enpp1, Ectonucleotide pyrophosphatase/phosphodiesterase family member 1 isoform X2 in Danio rerio

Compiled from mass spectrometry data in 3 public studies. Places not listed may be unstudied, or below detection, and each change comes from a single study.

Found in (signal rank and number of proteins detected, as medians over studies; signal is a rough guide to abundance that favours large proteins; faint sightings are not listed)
* liver; #1500 of 5200 (1 study)
* larval trunk; #2400 of 5700 (1 study)
* PAC2 cells; #3000 of 6400 (1 study)

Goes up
* day 14 (stationary phase) vs day 8 (exponential phase), in zebrafish PAC2 embryonic cell line cultured cells: 2.5x (n=4)
* day 28 (late stationary phase) vs day 4 (early exponential phase), in zebrafish PAC2 embryonic cell line cultured cells: 1.9x (n=3)
* day 18 (early stationary phase) vs day 7 (mid-exponential phase), in zebrafish PAC2 embryonic cell line cultured cells: 1.7x (n=3)